# Staphylococcus aureus ald (Alanine dehydrogenase) [A0A0H3KCR5]

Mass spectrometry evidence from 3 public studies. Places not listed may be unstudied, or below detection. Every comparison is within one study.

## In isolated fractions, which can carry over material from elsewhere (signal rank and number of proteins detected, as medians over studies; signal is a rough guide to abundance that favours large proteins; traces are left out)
cultured cells, cytoplasm [rank 110 of 730 (1 study)]

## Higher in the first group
culture supernatant (secretome) of methicillin-resistant Staphylococcus aureus MRSA-1369 grown in chemically defined medium | SS1045B (0.5 uM, 18 h) vs DMSO vehicle | 1.5× (n=3)

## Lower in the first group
S. aureus Newman cultured in TSB | crizotinib (0.5x MIC, 1 h) vs untreated | 29× (n=3)